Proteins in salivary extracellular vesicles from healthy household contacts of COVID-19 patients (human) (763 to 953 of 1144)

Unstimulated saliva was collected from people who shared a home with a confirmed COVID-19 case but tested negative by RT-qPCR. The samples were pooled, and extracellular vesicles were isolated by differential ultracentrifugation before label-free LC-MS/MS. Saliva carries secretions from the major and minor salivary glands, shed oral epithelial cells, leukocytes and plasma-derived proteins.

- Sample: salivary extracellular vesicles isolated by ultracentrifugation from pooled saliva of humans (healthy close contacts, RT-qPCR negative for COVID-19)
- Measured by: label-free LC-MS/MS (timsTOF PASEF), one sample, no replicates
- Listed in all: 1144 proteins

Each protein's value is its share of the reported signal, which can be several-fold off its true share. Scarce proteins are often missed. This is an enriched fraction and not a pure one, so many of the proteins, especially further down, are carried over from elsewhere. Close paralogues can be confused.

{"Rank": 763, "Symbol": "YES1", "Amount (ppm)": 45, "Annotated in": "cell membrane and cytoplasm"}
{"Rank": 764, "Symbol": "TSPO", "Amount (ppm)": 44, "Annotated in": "mitochondrion"}
{"Rank": 765, "Symbol": "GRK6", "Amount (ppm)": 44, "Annotated in": "membrane"}
{"Rank": 766, "Symbol": "ITIH1", "Amount (ppm)": 44, "Annotated in": "secreted"}
{"Rank": 767, "Symbol": "IGKV2-24", "Amount (ppm)": 44, "Annotated in": "secreted and cell membrane"}
{"Rank": 768, "Symbol": "TMSB4X", "Amount (ppm)": 44, "Annotated in": "cytoplasm and cytoskeleton"}
{"Rank": 769, "Symbol": "COPB2", "Amount (ppm)": 44, "Annotated in": "cytoplasm and cytosol"}
{"Rank": 770, "Symbol": "SLC34A2", "Amount (ppm)": 44, "Annotated in": "apical cell membrane"}
{"Rank": 771, "Symbol": "ARL8B", "Amount (ppm)": 44, "Annotated in": "late endosome membrane and lysosome"}
{"Rank": 772, "Symbol": "ROCK1", "Amount (ppm)": 43, "Annotated in": "cytoplasm and cytoskeleton"}
{"Rank": 773, "Symbol": "PDIA4", "Amount (ppm)": 43, "Annotated in": "endoplasmic reticulum and melanosome"}
{"Rank": 774, "Symbol": "PSMB4", "Amount (ppm)": 43, "Annotated in": "cytoplasm and nucleus"}
{"Rank": 775, "Symbol": "RPS5", "Amount (ppm)": 43, "Annotated in": "cytoplasm and nucleus"}
{"Rank": 776, "Symbol": "ERP44", "Amount (ppm)": 43, "Annotated in": "endoplasmic reticulum"}
{"Rank": 777, "Symbol": "DCD", "Amount (ppm)": 43, "Annotated in": "secreted and membrane"}
{"Rank": 778, "Symbol": "RPS3", "Amount (ppm)": 43, "Annotated in": "cytoplasm and nucleus"}
{"Rank": 779, "Symbol": "FDPS", "Amount (ppm)": 43, "Annotated in": "cytoplasm"}
{"Rank": 780, "Symbol": "TOM1", "Amount (ppm)": 42, "Annotated in": "cytoplasm and endosome membrane"}
{"Rank": 781, "Symbol": "PRKACA", "Amount (ppm)": 42, "Annotated in": "cytoplasm and cell membrane"}
{"Rank": 782, "Symbol": "PRKACB", "Amount (ppm)": 42, "Annotated in": "cytoplasm and cell membrane"}
{"Rank": 783, "Symbol": "ATP6V1G1", "Amount (ppm)": 42, "Annotated in": "apical cell membrane"}
{"Rank": 784, "Symbol": "CCT4", "Amount (ppm)": 42, "Annotated in": "cytoplasm and melanosome"}
{"Rank": 785, "Symbol": "ITGB1", "Amount (ppm)": 42, "Annotated in": "cell membrane and cell projection"}
{"Rank": 786, "Symbol": "AHSG", "Amount (ppm)": 42, "Annotated in": "secreted"}
{"Rank": 787, "Symbol": "CDH1", "Amount (ppm)": 42, "Annotated in": "cell junction and adherens junction"}
{"Rank": 788, "Symbol": "HSPA4", "Amount (ppm)": 42, "Annotated in": "cytoplasm"}
{"Rank": 789, "Symbol": "BSG", "Amount (ppm)": 41, "Annotated in": "melanosome and cell membrane"}
{"Rank": 790, "Symbol": "DARS1", "Amount (ppm)": 41, "Annotated in": "cytoplasm and cytosol"}
{"Rank": 791, "Symbol": "F2", "Amount (ppm)": 41, "Annotated in": "secreted and extracellular space"}
{"Rank": 792, "Symbol": "ATP5F1A", "Amount (ppm)": 41, "Annotated in": "mitochondrion and cell membrane"}
{"Rank": 793, "Symbol": "CTNNB1", "Amount (ppm)": 41, "Annotated in": "cytoplasm and nucleus"}
{"Rank": 794, "Symbol": "SERPINB6", "Amount (ppm)": 40, "Annotated in": "cytoplasm"}
{"Rank": 795, "Symbol": "SCEL", "Amount (ppm)": 40, "Annotated in": "cytoplasm and membrane"}
{"Rank": 796, "Symbol": "GSTA5", "Amount (ppm)": 40, "Annotated in": "cytoplasm"}
{"Rank": 797, "Symbol": "CEACAM7", "Amount (ppm)": 40, "Annotated in": "cell membrane and apical cell membrane"}
{"Rank": 798, "Symbol": "NAPA", "Amount (ppm)": 40, "Annotated in": "cell membrane"}
{"Rank": 799, "Symbol": "PCMT1", "Amount (ppm)": 40, "Annotated in": "cytoplasm and cytosol"}
{"Rank": 800, "Symbol": "CORO7", "Amount (ppm)": 39, "Annotated in": "Golgi and cytoplasmic vesicle"}
{"Rank": 801, "Symbol": "AKR1C3", "Amount (ppm)": 39, "Annotated in": "cytoplasm"}
{"Rank": 802, "Symbol": "AKR1C1", "Amount (ppm)": 39, "Annotated in": "cytoplasm and cytosol"}
{"Rank": 803, "Symbol": "HP1BP3", "Amount (ppm)": 39, "Annotated in": "nucleus and chromosome"}
{"Rank": 804, "Symbol": "AP2M1", "Amount (ppm)": 39, "Annotated in": "cell membrane and membrane"}
{"Rank": 805, "Symbol": "IGKV1-8", "Amount (ppm)": 39, "Annotated in": "secreted and cell membrane"}
{"Rank": 806, "Symbol": "REEP5", "Amount (ppm)": 39, "Annotated in": "endoplasmic reticulum and sarcoplasmic reticulum membrane"}
{"Rank": 807, "Symbol": "DNAJA2", "Amount (ppm)": 39, "Annotated in": "membrane"}
{"Rank": 808, "Symbol": "MT-CO2", "Amount (ppm)": 39, "Annotated in": "mitochondrion"}
{"Rank": 809, "Symbol": "ARHGAP18", "Amount (ppm)": 39, "Annotated in": "cytoplasm"}
{"Rank": 810, "Symbol": "EML2", "Amount (ppm)": 39, "Annotated in": "cytoplasm and cytoskeleton"}
{"Rank": 811, "Symbol": "TPT1", "Amount (ppm)": 38, "Annotated in": "cytoplasm"}
{"Rank": 812, "Symbol": "NSF", "Amount (ppm)": 38, "Annotated in": "cytoplasm"}
{"Rank": 813, "Symbol": "EFHD2", "Amount (ppm)": 38, "Annotated in": "membrane raft"}
{"Rank": 814, "Symbol": "CES1", "Amount (ppm)": 38, "Annotated in": "endoplasmic reticulum and cytoplasm"}
{"Rank": 815, "Symbol": "RPS9", "Amount (ppm)": 38, "Annotated in": "cytoplasm and nucleus"}
{"Rank": 816, "Symbol": "PLAUR", "Amount (ppm)": 38, "Annotated in": "cell membrane and cell projection"}
{"Rank": 817, "Symbol": "IDH2", "Amount (ppm)": 38, "Annotated in": "mitochondrion"}
{"Rank": 818, "Symbol": "UBE2N", "Amount (ppm)": 37, "Annotated in": "nucleus and cytoplasm"}
{"Rank": 819, "Symbol": "IGKV6D-21", "Amount (ppm)": 37, "Annotated in": "secreted and cell membrane"}
{"Rank": 820, "Symbol": "HLA-A", "Amount (ppm)": 37, "Annotated in": "cell membrane and endoplasmic reticulum"}
{"Rank": 821, "Symbol": "HNRNPA2B1", "Amount (ppm)": 37, "Annotated in": "nucleus and nucleoplasm"}
{"Rank": 822, "Symbol": "ADGRE3", "Amount (ppm)": 37, "Annotated in": "cell membrane and secreted"}
{"Rank": 823, "Symbol": "BST2", "Amount (ppm)": 37, "Annotated in": "Golgi and cell membrane"}
{"Rank": 824, "Symbol": "IGLV2-23", "Amount (ppm)": 37, "Annotated in": "secreted and cell membrane"}
{"Rank": 825, "Symbol": "PHGDH", "Amount (ppm)": 37, "Annotated in": ""}
{"Rank": 826, "Symbol": "NQO1", "Amount (ppm)": 37, "Annotated in": "cytoplasm and cytosol"}
{"Rank": 827, "Symbol": "AMY2B", "Amount (ppm)": 37, "Annotated in": "secreted"}
{"Rank": 828, "Symbol": "BID", "Amount (ppm)": 36, "Annotated in": "cytoplasm and mitochondrion"}
{"Rank": 829, "Symbol": "IGLV3-27", "Amount (ppm)": 36, "Annotated in": "secreted and cell membrane"}
{"Rank": 830, "Symbol": "RPL11", "Amount (ppm)": 36, "Annotated in": "nucleus and nucleolus"}
{"Rank": 831, "Symbol": "PACSIN2", "Amount (ppm)": 36, "Annotated in": "cytoplasm and cytoskeleton"}
{"Rank": 832, "Symbol": "GFUS", "Amount (ppm)": 36, "Annotated in": ""}
{"Rank": 833, "Symbol": "LPA", "Amount (ppm)": 35, "Annotated in": ""}
{"Rank": 834, "Symbol": "CTSB", "Amount (ppm)": 35, "Annotated in": "lysosome and melanosome"}
{"Rank": 835, "Symbol": "RPSA", "Amount (ppm)": 35, "Annotated in": "cell membrane and cytoplasm"}
{"Rank": 836, "Symbol": "LYPD3", "Amount (ppm)": 35, "Annotated in": "cell membrane"}
{"Rank": 837, "Symbol": "SERPINB4", "Amount (ppm)": 35, "Annotated in": "cytoplasm"}
{"Rank": 838, "Symbol": "RPS25", "Amount (ppm)": 35, "Annotated in": "cytoplasm"}
{"Rank": 839, "Symbol": "ACSL1", "Amount (ppm)": 35, "Annotated in": "mitochondrion and peroxisome"}
{"Rank": 840, "Symbol": "ELMO1", "Amount (ppm)": 35, "Annotated in": "cytoplasm and cell membrane"}
{"Rank": 841, "Symbol": "RPL5", "Amount (ppm)": 35, "Annotated in": "cytoplasm and nucleus"}
{"Rank": 842, "Symbol": "NADSYN1", "Amount (ppm)": 35, "Annotated in": ""}
{"Rank": 843, "Symbol": "ADD1", "Amount (ppm)": 35, "Annotated in": "cytoplasm and cytoskeleton"}
{"Rank": 844, "Symbol": "ILF3", "Amount (ppm)": 35, "Annotated in": "nucleus and nucleolus"}
{"Rank": 845, "Symbol": "MX1", "Amount (ppm)": 34, "Annotated in": "cytoplasm and endoplasmic reticulum"}
{"Rank": 846, "Symbol": "BPGM", "Amount (ppm)": 34, "Annotated in": ""}
{"Rank": 847, "Symbol": "ST13P4", "Amount (ppm)": 34, "Annotated in": "cytoplasm"}
{"Rank": 848, "Symbol": "ST13", "Amount (ppm)": 34, "Annotated in": "cytoplasm"}
{"Rank": 849, "Symbol": "IGHV3-38-3", "Amount (ppm)": 34, "Annotated in": "secreted and cell membrane"}
{"Rank": 850, "Symbol": "RPL30", "Amount (ppm)": 34, "Annotated in": "cytoplasm"}
{"Rank": 851, "Symbol": "SARS1", "Amount (ppm)": 34, "Annotated in": "cytoplasm and nucleus"}
{"Rank": 852, "Symbol": "FASN", "Amount (ppm)": 34, "Annotated in": "cytoplasm and melanosome"}
{"Rank": 853, "Symbol": "OTUB1", "Amount (ppm)": 34, "Annotated in": "cytoplasm"}
{"Rank": 854, "Symbol": "ADAM8", "Amount (ppm)": 34, "Annotated in": "membrane"}
{"Rank": 855, "Symbol": "GLOD4", "Amount (ppm)": 33, "Annotated in": "mitochondrion"}
{"Rank": 856, "Symbol": "PSMA7", "Amount (ppm)": 33, "Annotated in": "cytoplasm and nucleus"}
{"Rank": 857, "Symbol": "CTNNA1", "Amount (ppm)": 33, "Annotated in": "cytoplasm and cytoskeleton"}
{"Rank": 858, "Symbol": "PRG2", "Amount (ppm)": 33, "Annotated in": "secreted and cytoplasmic vesicle"}
{"Rank": 859, "Symbol": "SLC25A3", "Amount (ppm)": 33, "Annotated in": "mitochondrion"}
{"Rank": 860, "Symbol": "CR1", "Amount (ppm)": 33, "Annotated in": "membrane"}
{"Rank": 861, "Symbol": "FAM3B", "Amount (ppm)": 33, "Annotated in": "secreted"}
{"Rank": 862, "Symbol": "CHMP4B", "Amount (ppm)": 33, "Annotated in": "cytoplasm and cytosol"}
{"Rank": 863, "Symbol": "SYNCRIP", "Amount (ppm)": 33, "Annotated in": "cytoplasm and microsome"}
{"Rank": 864, "Symbol": "HIDE1", "Amount (ppm)": 33, "Annotated in": "membrane"}
{"Rank": 865, "Symbol": "FCGR2C", "Amount (ppm)": 32, "Annotated in": "cytoplasm and cell membrane"}
{"Rank": 866, "Symbol": "MAN1A1", "Amount (ppm)": 32, "Annotated in": "Golgi"}
{"Rank": 867, "Symbol": "HSPD1", "Amount (ppm)": 32, "Annotated in": "mitochondrion"}
{"Rank": 868, "Symbol": "C8B", "Amount (ppm)": 32, "Annotated in": "secreted and target cell membrane"}
{"Rank": 869, "Symbol": "PSMC2", "Amount (ppm)": 32, "Annotated in": "cytoplasm"}
{"Rank": 870, "Symbol": "SAR1A", "Amount (ppm)": 32, "Annotated in": "endoplasmic reticulum and Golgi"}
{"Rank": 871, "Symbol": "PSMB5", "Amount (ppm)": 32, "Annotated in": "cytoplasm and nucleus"}
{"Rank": 872, "Symbol": "SCGB1A1", "Amount (ppm)": 32, "Annotated in": "secreted"}
{"Rank": 873, "Symbol": "ATP2B2", "Amount (ppm)": 32, "Annotated in": "cell membrane and synapse"}
{"Rank": 874, "Symbol": "ATP2B4", "Amount (ppm)": 32, "Annotated in": "cell membrane and cell projection"}
{"Rank": 875, "Symbol": "RAB8A", "Amount (ppm)": 31, "Annotated in": "cell membrane and Golgi"}
{"Rank": 876, "Symbol": "IGHV4-30-2", "Amount (ppm)": 31, "Annotated in": "secreted and cell membrane"}
{"Rank": 877, "Symbol": "ATP6V0D1", "Amount (ppm)": 31, "Annotated in": "membrane and lysosome"}
{"Rank": 878, "Symbol": "ATP6V1B2", "Amount (ppm)": 31, "Annotated in": "apical cell membrane and melanosome"}
{"Rank": 879, "Symbol": "LYPLA1", "Amount (ppm)": 31, "Annotated in": "cytoplasm and cell membrane"}
{"Rank": 880, "Symbol": "VPS26A", "Amount (ppm)": 31, "Annotated in": "cytoplasm and endosome membrane"}
{"Rank": 881, "Symbol": "KIF5B", "Amount (ppm)": 31, "Annotated in": "cytoplasm and cytoskeleton"}
{"Rank": 882, "Symbol": "GNA15", "Amount (ppm)": 31, "Annotated in": ""}
{"Rank": 883, "Symbol": "TYROBP", "Amount (ppm)": 31, "Annotated in": "cell membrane"}
{"Rank": 884, "Symbol": "IGHV1-8", "Amount (ppm)": 31, "Annotated in": "secreted and cell membrane"}
{"Rank": 885, "Symbol": "SOD3", "Amount (ppm)": 31, "Annotated in": "secreted and extracellular space"}
{"Rank": 886, "Symbol": "CAPZA2", "Amount (ppm)": 30, "Annotated in": ""}
{"Rank": 887, "Symbol": "RPL18", "Amount (ppm)": 30, "Annotated in": "cytoplasm and cytosol"}
{"Rank": 888, "Symbol": "ITGB7", "Amount (ppm)": 30, "Annotated in": "cell membrane"}
{"Rank": 889, "Symbol": "ARAP2", "Amount (ppm)": 30, "Annotated in": "cytoplasm"}
{"Rank": 890, "Symbol": "PSMA1", "Amount (ppm)": 30, "Annotated in": "cytoplasm and nucleus"}
{"Rank": 891, "Symbol": "GRB2", "Amount (ppm)": 30, "Annotated in": "nucleus and cytoplasm"}
{"Rank": 892, "Symbol": "GOLGA7", "Amount (ppm)": 30, "Annotated in": "Golgi"}
{"Rank": 893, "Symbol": "OSTF1", "Amount (ppm)": 29, "Annotated in": "cytoplasm"}
{"Rank": 894, "Symbol": "IGHV5-51", "Amount (ppm)": 29, "Annotated in": "secreted and cell membrane"}
{"Rank": 895, "Symbol": "STAT5B", "Amount (ppm)": 29, "Annotated in": "cytoplasm and nucleus"}
{"Rank": 896, "Symbol": "IGKV6-21", "Amount (ppm)": 29, "Annotated in": "secreted and cell membrane"}
{"Rank": 897, "Symbol": "CLEC12A", "Amount (ppm)": 29, "Annotated in": "cell membrane"}
{"Rank": 898, "Symbol": "VSNL1", "Amount (ppm)": 29, "Annotated in": ""}
{"Rank": 899, "Symbol": "ATP6V1H", "Amount (ppm)": 29, "Annotated in": "cytoplasmic vesicle and clathrin-coated vesicle membrane"}
{"Rank": 900, "Symbol": "LRRC26", "Amount (ppm)": 29, "Annotated in": "cell membrane and cytoplasm"}
{"Rank": 901, "Symbol": "UBE2V1", "Amount (ppm)": 29, "Annotated in": "nucleus"}
{"Rank": 902, "Symbol": "F13A1", "Amount (ppm)": 29, "Annotated in": "cytoplasm and secreted"}
{"Rank": 903, "Symbol": "HLA-C", "Amount (ppm)": 29, "Annotated in": "cell membrane and endoplasmic reticulum"}
{"Rank": 904, "Symbol": "HPRT1", "Amount (ppm)": 29, "Annotated in": "cytoplasm"}
{"Rank": 905, "Symbol": "SCAMP2", "Amount (ppm)": 28, "Annotated in": "Golgi and recycling endosome membrane"}
{"Rank": 906, "Symbol": "ATP1B1", "Amount (ppm)": 28, "Annotated in": "cell membrane and apical cell membrane"}
{"Rank": 907, "Symbol": "OLA1", "Amount (ppm)": 28, "Annotated in": "cytoplasm and nucleus"}
{"Rank": 908, "Symbol": "RDX", "Amount (ppm)": 28, "Annotated in": "cell membrane and cytoplasm"}
{"Rank": 909, "Symbol": "RPS6", "Amount (ppm)": 28, "Annotated in": "cytoplasm and nucleus"}
{"Rank": 910, "Symbol": "LILRB2", "Amount (ppm)": 28, "Annotated in": "cell membrane"}
{"Rank": 911, "Symbol": "MMP25", "Amount (ppm)": 27, "Annotated in": "cell membrane and secreted"}
{"Rank": 912, "Symbol": "APEH", "Amount (ppm)": 27, "Annotated in": "cytoplasm"}
{"Rank": 913, "Symbol": "H6PD", "Amount (ppm)": 27, "Annotated in": "endoplasmic reticulum"}
{"Rank": 914, "Symbol": "UBL3", "Amount (ppm)": 27, "Annotated in": "cell membrane"}
{"Rank": 915, "Symbol": "KRT84", "Amount (ppm)": 27, "Annotated in": ""}
{"Rank": 916, "Symbol": "NUCB2", "Amount (ppm)": 27, "Annotated in": "Golgi and membrane"}
{"Rank": 917, "Symbol": "TLR2", "Amount (ppm)": 27, "Annotated in": "membrane and cytoplasmic vesicle"}
{"Rank": 918, "Symbol": "SORD", "Amount (ppm)": 27, "Annotated in": "mitochondrion and cell projection"}
{"Rank": 919, "Symbol": "ATP6V1E1", "Amount (ppm)": 27, "Annotated in": "apical cell membrane and cytoplasmic vesicle"}
{"Rank": 920, "Symbol": "TPP2", "Amount (ppm)": 27, "Annotated in": "cytoplasm and nucleus"}
{"Rank": 921, "Symbol": "H1-3", "Amount (ppm)": 27, "Annotated in": "nucleus and chromosome"}
{"Rank": 922, "Symbol": "SIGLEC9", "Amount (ppm)": 26, "Annotated in": "membrane"}
{"Rank": 923, "Symbol": "CLIC3", "Amount (ppm)": 26, "Annotated in": "nucleus and membrane"}
{"Rank": 924, "Symbol": "MOB1A", "Amount (ppm)": 26, "Annotated in": ""}
{"Rank": 925, "Symbol": "PA2G4", "Amount (ppm)": 26, "Annotated in": "cytoplasm and nucleus"}
{"Rank": 926, "Symbol": "LRRC57", "Amount (ppm)": 26, "Annotated in": "membrane"}
{"Rank": 927, "Symbol": "FOLH1B", "Amount (ppm)": 26, "Annotated in": "cytoplasm"}
{"Rank": 928, "Symbol": "CAND1", "Amount (ppm)": 26, "Annotated in": "cytoplasm and nucleus"}
{"Rank": 929, "Symbol": "VDAC2", "Amount (ppm)": 26, "Annotated in": "mitochondrion and membrane"}
{"Rank": 930, "Symbol": "DOCK8", "Amount (ppm)": 26, "Annotated in": "cytoplasm and cell membrane"}
{"Rank": 931, "Symbol": "MSRA", "Amount (ppm)": 26, "Annotated in": "mitochondrion and cytoplasm"}
{"Rank": 932, "Symbol": "FLNB", "Amount (ppm)": 26, "Annotated in": "cytoplasm and cell cortex"}
{"Rank": 933, "Symbol": "HDGF", "Amount (ppm)": 26, "Annotated in": "nucleus and cytoplasm"}
{"Rank": 934, "Symbol": "IMPDH1", "Amount (ppm)": 26, "Annotated in": "cytoplasm and nucleus"}
{"Rank": 935, "Symbol": "SDCBP2", "Amount (ppm)": 26, "Annotated in": "cytoplasm and nucleus"}
{"Rank": 936, "Symbol": "CMPK1", "Amount (ppm)": 26, "Annotated in": "nucleus and cytoplasm"}
{"Rank": 937, "Symbol": "STX11", "Amount (ppm)": 26, "Annotated in": "membrane and Golgi"}
{"Rank": 938, "Symbol": "CYFIP1", "Amount (ppm)": 25, "Annotated in": "cytoplasm and perinuclear region"}
{"Rank": 939, "Symbol": "SKAP2", "Amount (ppm)": 25, "Annotated in": "cytoplasm"}
{"Rank": 940, "Symbol": "GLRX", "Amount (ppm)": 25, "Annotated in": "cytoplasm"}
{"Rank": 941, "Symbol": "UBE2L3", "Amount (ppm)": 25, "Annotated in": "nucleus and cytoplasm"}
{"Rank": 942, "Symbol": "STK24", "Amount (ppm)": 25, "Annotated in": "cytoplasm and nucleus"}
{"Rank": 943, "Symbol": "COPA", "Amount (ppm)": 25, "Annotated in": "cytoplasm and Golgi"}
{"Rank": 944, "Symbol": "IARS1", "Amount (ppm)": 25, "Annotated in": "cytoplasm and cytosol"}
{"Rank": 945, "Symbol": "SNX18", "Amount (ppm)": 25, "Annotated in": "endomembrane system and endosome membrane"}
{"Rank": 946, "Symbol": "EIF5A", "Amount (ppm)": 24, "Annotated in": "cytoplasm and nucleus"}
{"Rank": 947, "Symbol": "AP2B1", "Amount (ppm)": 24, "Annotated in": "cell membrane and membrane"}
{"Rank": 948, "Symbol": "CELA3A", "Amount (ppm)": 24, "Annotated in": ""}
{"Rank": 949, "Symbol": "ARHGEF1", "Amount (ppm)": 24, "Annotated in": "cytoplasm and membrane"}
{"Rank": 950, "Symbol": "SHMT1", "Amount (ppm)": 24, "Annotated in": "cytoplasm"}
{"Rank": 951, "Symbol": "ALOX5", "Amount (ppm)": 24, "Annotated in": "cytoplasm and nucleus"}
{"Rank": 952, "Symbol": "MYH14", "Amount (ppm)": 24, "Annotated in": ""}
{"Rank": 953, "Symbol": "SPINT2", "Amount (ppm)": 24, "Annotated in": "cell membrane and cytoplasm"}